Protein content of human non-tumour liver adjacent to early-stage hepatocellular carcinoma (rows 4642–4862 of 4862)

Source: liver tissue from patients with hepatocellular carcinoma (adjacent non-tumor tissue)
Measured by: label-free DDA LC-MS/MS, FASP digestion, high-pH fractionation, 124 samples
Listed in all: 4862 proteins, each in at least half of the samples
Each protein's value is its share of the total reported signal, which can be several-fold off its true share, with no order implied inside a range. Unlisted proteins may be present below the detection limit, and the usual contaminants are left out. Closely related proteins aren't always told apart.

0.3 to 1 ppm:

| Gene | Protein id | Name |
| --- | --- | --- |
| ADIPOQ | Q15848 | Adiponectin |
| AFG1L | Q8WV93 | AFG1-like ATPase |
| AFG2A | Q8NB90 | ATPase family gene 2 protein homolog A |
| AFTPH | Q6ULP2 | Aftiphilin |
| AGAP1 | Q9UPQ3 | Arf-GAP with GTPase, ANK repeat and PH domain-containing protein 1 |
| AGO3 | Q9H9G7 | Protein argonaute-3 |
| AKAP8 | O43823 | A-kinase anchor protein 8 |
| ALG14 | Q96F25 | UDP-N-acetylglucosamine transferase subunit ALG14 |
| ANAPC1 | Q9H1A4 | Anaphase-promoting complex subunit 1 |
| AP4S1 | Q9Y587 | AP-4 complex subunit sigma-1 |
| APBA1 | Q02410 | Amyloid-beta A4 precursor protein-binding family A member 1 |
| APOBEC3C | Q9NRW3 | DNA dC->dU-editing enzyme APOBEC-3C |
| APOBR | Q0VD83 | Apolipoprotein B receptor |
| ARFIP2 | P53365 | Arfaptin-2 |
| ARL15 | Q9NXU5 | ADP-ribosylation factor-like protein 15 |
| BLOC1S3 | Q6QNY0 | Biogenesis of lysosome-related organelles complex 1 subunit 3 |
| C11orf96 | Q7Z7L8 | Uncharacterized protein C11orf96 |
| C12orf57 | Q99622 | Protein C10 |
| C1orf174 | Q8IYL3 | UPF0688 protein C1orf174 |
| CALCRL | Q16602 | Calcitonin gene-related peptide type 1 receptor |
| CAMKK2 | Q96RR4 | Calcium/calmodulin-dependent protein kinase kinase 2 |
| CCM2 | Q9BSQ5 | Cerebral cavernous malformations 2 protein |
| CD2BP2 | O95400 | CD2 antigen cytoplasmic tail-binding protein 2 |
| CHMP7 | Q8WUX9 | Charged multivesicular body protein 7 |
| CHUK | O15111 | Inhibitor of nuclear factor kappa-B kinase subunit alpha |
| CLN5 | O75503 | Bis(monoacylglycero)phosphate synthase CLN5 |
| CNST | Q6PJW8 | Consortin |
| CRNKL1 | Q9BZJ0 | Crooked neck-like protein 1 |
| CSNK1D | P48730 | Casein kinase I isoform delta |
| CTCF | P49711 | Transcriptional repressor CTCF |
| CYP7A1 | P22680 | Cytochrome P450 7A1 |
| DBR1 | Q9UK59 | Lariat debranching enzyme |
| DGKA | P23743 | Diacylglycerol kinase alpha |
| DHX16 | O60231 | Pre-mRNA-splicing factor ATP-dependent RNA helicase DHX16 |
| DIDO1 | Q9BTC0 | Death-inducer obliterator 1 |
| DIS3L2 | Q8IYB7 | DIS3-like exonuclease 2 |
| DMTN | Q08495 | Dematin |
| DNAJB2 | P25686 | DnaJ homolog subfamily B member 2 |
| DNAJB4 | Q9UDY4 | DnaJ homolog subfamily B member 4 |
| DNAJC12 | Q9UKB3 | DnaJ homolog subfamily C member 12 |
| DNAJC21 | Q5F1R6 | DnaJ homolog subfamily C member 21 |
| DOCK10 | Q96BY6 | Dedicator of cytokinesis protein 10 |
| DOP1B | Q9Y3R5 | Protein DOP1B |
| EEF2K | O00418 | Eukaryotic elongation factor 2 kinase |
| ELOA | Q14241 | Elongin-A |
| ELP4 | Q96EB1 | Elongator complex protein 4 |
| FBXO44 | Q9H4M3 | F-box only protein 44 |
| FHIP1B | Q8N612 | FHF complex subunit HOOK-interacting protein 1B |
| FPGS | Q05932 | Folylpolyglutamate synthase, mitochondrial |
| FRYL | O94915 | Protein furry homolog-like |
| FYB1 | O15117 | FYN-binding protein 1 |
| GATAD2B | Q8WXI9 | Transcriptional repressor p66-beta |
| GGA3 | Q9NZ52 | ADP-ribosylation factor-binding protein GGA3 |
| GLT8D1 | Q68CQ7 | Glycosyltransferase 8 domain-containing protein 1 |
| GNL3 | Q9BVP2 | Guanine nucleotide-binding protein-like 3 |
| GPKOW | Q92917 | G-patch domain and KOW motifs-containing protein |
| HFE | Q30201 | Hereditary hemochromatosis protein |
| HIF1AN | Q9NWT6 | Hypoxia-inducible factor 1-alpha inhibitor |
| HLA-DMB | P28068 | HLA class II histocompatibility antigen, DM beta chain |
| HLCS | P50747 | Biotin--protein ligase |
| HSPA12A | O43301 | Heat shock 70 kDa protein 12A |
| IL6ST | P40189 | Interleukin-6 receptor subunit beta |
| IWS1 | Q96ST2 | Protein IWS1 homolog |
| LNPEP | Q9UIQ6 | Leucyl-cystinyl aminopeptidase |
| LRRC41 | Q15345 | Leucine-rich repeat-containing protein 41 |
| LYRM1 | O43325 | LYR motif-containing protein 1 |
| MAPK8 | P45983 | Mitogen-activated protein kinase 8 |
| MCC | P23508 | Colorectal mutant cancer protein |
| METAP1D | Q6UB28 | Methionine aminopeptidase 1D, mitochondrial |
| MGRN1 | O60291 | E3 ubiquitin-protein ligase MGRN1 |
| MICAL3 | Q7RTP6 | [F-actin]-monooxygenase MICAL3 |
| MMRN2 | Q9H8L6 | Multimerin-2 |
| MRPS18A | Q9NVS2 | Large ribosomal subunit protein mL66 |
| MTMR6 | Q9Y217 | Phosphatidylinositol-3,5-bisphosphate 3-phosphatase MTMR6 |
| MYCBP2 | O75592 | E3 ubiquitin-protein ligase MYCBP2 |
| NAA35 | Q5VZE5 | N-alpha-acetyltransferase 35, NatC auxiliary subunit |
| NCOA7 | Q8NI08 | Nuclear receptor coactivator 7 |
| NDUFAF6 | Q330K2 | NADH dehydrogenase (ubiquinone) complex I, assembly factor 6 |
| NF1 | P21359 | Neurofibromin |
| NHSL1 | Q5SYE7 | NHS-like protein 1 |
| NR2C2AP | Q86WQ0 | Nuclear receptor 2C2-associated protein |
| NXF1 | Q9UBU9 | Nuclear RNA export factor 1 |
| OGFOD2 | Q6N063 | 2-oxoglutarate and iron-dependent oxygenase domain-containing protein 2 |
| PARN | O95453 | Poly(A)-specific ribonuclease PARN |
| PCSK6 | P29122 | Proprotein convertase subtilisin/kexin type 6 |
| PEX13 | Q92968 | Peroxisomal membrane protein PEX13 |
| PHAF1 | Q9BSU1 | Phagosome assembly factor 1 |
| PKP4 | Q99569 | Plakophilin-4 |
| PLCB2 | Q00722 | 1-phosphatidylinositol 4,5-bisphosphate phosphodiesterase beta-2 |
| PLSCR1 | O15162 | Phospholipid scramblase 1 |
| PLXDC2 | Q6UX71 | Plexin domain-containing protein 2 |
| PNPLA7 | Q6ZV29 | Patatin-like phospholipase domain-containing protein 7 |
| POLB | P06746 | DNA polymerase beta |
| POLR2D | O15514 | DNA-directed RNA polymerase II subunit RPB4 |
| POP7 | O75817 | Ribonuclease P protein subunit p20 |
| PRCC | Q92733 | Proline-rich protein PRCC |
| PRKAA2 | P54646 | 5'-AMP-activated protein kinase catalytic subunit alpha-2 |
| PRPF38A | Q8NAV1 | Pre-mRNA-splicing factor 38A |
| PRPF39 | Q86UA1 | Pre-mRNA-processing factor 39 |
| PRRC2A | P48634 | Protein PRRC2A |
| PSD3 | Q9NYI0 | PH and SEC7 domain-containing protein 3 |
| PTDSS2 | Q9BVG9 | Phosphatidylserine synthase 2 |
| PTPN3 | P26045 | Tyrosine-protein phosphatase non-receptor type 3 |
| PTPRCAP | Q14761 | Protein tyrosine phosphatase receptor type C-associated protein |
| PUS10 | Q3MIT2 | tRNA pseudouridine synthase Pus10 |
| Q6ZSR9 | Q6ZSR9 | Uncharacterized protein FLJ45252 |
| QTRT2 | Q9H974 | Queuine tRNA-ribosyltransferase accessory subunit 2 |
| RALGPS2 | Q86X27 | Ras-specific guanine nucleotide-releasing factor RalGPS2 |
| RANBP10 | Q6VN20 | Ran-binding protein 10 |
| RARS2 | Q5T160 | Probable arginine--tRNA ligase, mitochondrial |
| RBCK1 | Q9BYM8 | RanBP-type and C3HC4-type zinc finger-containing protein 1 |
| RBM42 | Q9BTD8 | RNA-binding protein 42 |
| RCOR1 | Q9UKL0 | REST corepressor 1 |
| REPIN1 | Q9BWE0 | DNA-binding protein REPIN1 |
| RFC4 | P35249 | Replication factor C subunit 4 |
| RFT1 | Q96AA3 | Man(5)GlcNAc(2)-PP-dolichol translocation protein RFT1 |
| RHPN2 | Q8IUC4 | Rhophilin-2 |
| RNF7 | Q9UBF6 | RING-box protein 2 |
| SAP18 | O00422 | Histone deacetylase complex subunit SAP18 |
| SAP30BP | Q9UHR5 | SAP30-binding protein |
| SCAF11 | Q99590 | Protein SCAF11 |
| SEPTIN3 | Q9UH03 | Neuronal-specific septin-3 |
| SH3D19 | Q5HYK7 | SH3 domain-containing protein 19 |
| SIPA1 | Q96FS4 | Signal-induced proliferation-associated protein 1 |
| SLAIN2 | Q9P270 | SLAIN motif-containing protein 2 |
| SLC25A25 | Q6KCM7 | Mitochondrial adenyl nucleotide antiporter SLC25A25 |
| SLC30A9 | Q6PML9 | Proton-coupled zinc antiporter SLC30A9, mitochondrial |
| SLC38A9 | Q8NBW4 | Neutral amino acid transporter 9 |
| SMCHD1 | A6NHR9 | Structural maintenance of chromosomes flexible hinge domain-containing protein 1 |
| SMOC1 | Q9H4F8 | SPARC-related modular calcium-binding protein 1 |
| SNCG | O76070 | Gamma-synuclein |
| SRCIN1 | Q9C0H9 | SRC kinase signaling inhibitor 1 |
| STAG1 | Q8WVM7 | Cohesin subunit SA-1 |
| STAG2 | Q8N3U4 | Cohesin subunit SA-2 |
| STX11 | O75558 | Syntaxin-11 |
| SYNJ1 | O43426 | Synaptojanin-1 |
| TACC2 | O95359 | Transforming acidic coiled-coil-containing protein 2 |
| TBC1D10B | Q4KMP7 | TBC1 domain family member 10B |
| TBC1D22A | Q8WUA7 | TBC1 domain family member 22A |
| TEFM | Q96QE5 | Transcription elongation factor, mitochondrial |
| TFIP11 | Q9UBB9 | Tuftelin-interacting protein 11 |
| THOC6 | Q86W42 | THO complex subunit 6 |
| TMEM106B | Q9NUM4 | Transmembrane protein 106B |
| TMEM87A | Q8NBN3 | Transmembrane protein 87A |
| TMF1 | P82094 | TATA element modulatory factor |
| TNRC6B | Q9UPQ9 | Trinucleotide repeat-containing gene 6B protein |
| TRAPPC10 | P48553 | Trafficking protein particle complex subunit 10 |
| TREX1 | Q9NSU2 | Three-prime repair exonuclease 1 |
| TRIM14 | Q14142 | Tripartite motif-containing protein 14 |
| TRIM4 | Q9C037 | E3 ubiquitin-protein ligase TRIM4 |
| TRIM47 | Q96LD4 | E3 ubiquitin-protein ligase TRIM47 |
| TRMT1L | Q7Z2T5 | tRNA (guanine(27)-N(2))-dimethyltransferase |
| TRMT61B | Q9BVS5 | tRNA (adenine(58)-N(1))-methyltransferase, mitochondrial |
| TRMU | O75648 | Mitochondrial tRNA-specific 2-thiouridylase 1 |
| TSPAN33 | Q86UF1 | Tetraspanin-33 |
| TTC39B | Q5VTQ0 | Tetratricopeptide repeat protein 39B |
| TVP23B | Q9NYZ1 | Golgi apparatus membrane protein TVP23 homolog B |
| TXNDC9 | O14530 | Thioredoxin domain-containing protein 9 |
| UNC93B1 | Q9H1C4 | Protein unc-93 homolog B1 |
| UQCC1 | Q9NVA1 | Ubiquinol-cytochrome c reductase complex assembly factor 1 |
| USP6NL | Q92738 | USP6 N-terminal-like protein |
| VPS39 | Q96JC1 | Vam6/Vps39-like protein |
| VPS53 | Q5VIR6 | Vacuolar protein sorting-associated protein 53 homolog |
| WAPL | Q7Z5K2 | Wings apart-like protein homolog |
| WDR18 | Q9BV38 | WD repeat-containing protein 18 |
| WFS1 | O76024 | Wolframin |
| WRNIP1 | Q96S55 | ATPase WRNIP1 |
| XPC | Q01831 | DNA repair protein complementing XP-C cells |
| XRCC1 | P18887 | DNA repair protein XRCC1 |
| YTHDC2 | Q9H6S0 | 3'-5' RNA helicase YTHDC2 |
| YTHDF2 | Q9Y5A9 | YTH domain-containing family protein 2 |
| ZNF428 | Q96B54 | Zinc finger protein 428 |
| ZNF622 | Q969S3 | Cytoplasmic 60S subunit biogenesis factor ZNF622 |

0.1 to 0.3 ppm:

| Symbol | Accession | Description |
| --- | --- | --- |
| ADNP | Q9H2P0 | Activity-dependent neuroprotector homeobox protein |
| ARHGAP12 | Q8IWW6 | Rho GTPase-activating protein 12 |
| BOLA3 | Q53S33 | BolA-like protein 3 |
| BRD4 | O60885 | Bromodomain-containing protein 4 |
| CARD19 | Q96LW7 | Caspase recruitment domain-containing protein 19 |
| CASKIN2 | Q8WXE0 | Caskin-2 |
| CHAMP1 | Q96JM3 | Chromosome alignment-maintaining phosphoprotein 1 |
| CHST13 | Q8NET6 | Carbohydrate sulfotransferase 13 |
| COG8 | Q96MW5 | Conserved oligomeric Golgi complex subunit 8 |
| DIP2A | Q14689 | Disco-interacting protein 2 homolog A |
| EXD2 | Q9NVH0 | Exonuclease 3'-5' domain-containing protein 2 |
| FIG4 | Q92562 | Polyphosphoinositide phosphatase |
| FOCAD | Q5VW36 | Focadhesin |
| GDAP2 | Q9NXN4 | Ganglioside-induced differentiation-associated protein 2 |
| GIPC3 | Q8TF64 | PDZ domain-containing protein GIPC3 |
| GOLGA1 | Q92805 | Golgin subfamily A member 1 |
| GTF2B | Q00403 | Transcription initiation factor IIB |
| GTF2E1 | P29083 | General transcription factor IIE subunit 1 |
| GTPBP10 | A4D1E9 | GTP-binding protein 10 |
| INTS14 | Q96SY0 | Integrator complex subunit 14 |
| KANK3 | Q6NY19 | KN motif and ankyrin repeat domain-containing protein 3 |
| LIAS | O43766 | Lipoyl synthase, mitochondrial |
| LSG1 | Q9H089 | Large subunit GTPase 1 homolog |
| MAP3K7 | O43318 | Mitogen-activated protein kinase kinase kinase 7 |
| MARK3 | P27448 | MAP/microtubule affinity-regulating kinase 3 |
| MB | P02144 | Myoglobin |
| MLKL | Q8NB16 | Mixed lineage kinase domain-like protein |
| MRPS33 | Q9Y291 | Small ribosomal subunit protein mS33 |
| N4BP1 | O75113 | NEDD4-binding protein 1 |
| PIK3C2A | O00443 | Phosphatidylinositol 4-phosphate 3-kinase C2 domain-containing subunit alpha |
| PLD1 | Q13393 | Phospholipase D1 |
| PRKCI | P41743 | Protein kinase C iota type |
| PRKCZ | Q05513 | Protein kinase C zeta type |
| RFC5 | P40937 | Replication factor C subunit 5 |
| RNASEL | Q05823 | 2-5A-dependent ribonuclease |
| RPRD2 | Q5VT52 | Regulation of nuclear pre-mRNA domain-containing protein 2 |
| SRPK1 | Q96SB4 | SRSF protein kinase 1 |
| STK25 | O00506 | Serine/threonine-protein kinase 25 |
| TTC39C | Q8N584 | Tetratricopeptide repeat protein 39C |
| UBE2Q1 | Q7Z7E8 | Ubiquitin-conjugating enzyme E2 Q1 |
| USP40 | Q9NVE5 | Ubiquitin carboxyl-terminal hydrolase 40 |
| VIRMA | Q69YN4 | Protein virilizer homolog |
| WDR24 | Q96S15 | GATOR2 complex protein WDR24 |
| WDR55 | Q9H6Y2 | WD repeat-containing protein 55 |
| WDR7 | Q9Y4E6 | WD repeat-containing protein 7 |
| ZC3H11A | O75152 | Zinc finger CCCH domain-containing protein 11A |

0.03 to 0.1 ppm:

| Symbol | Accession | Protein |
| --- | --- | --- |
| DGKZ | Q13574 | Diacylglycerol kinase zeta |
| ZSWIM8 | A7E2V4 | Zinc finger SWIM domain-containing protein 8 |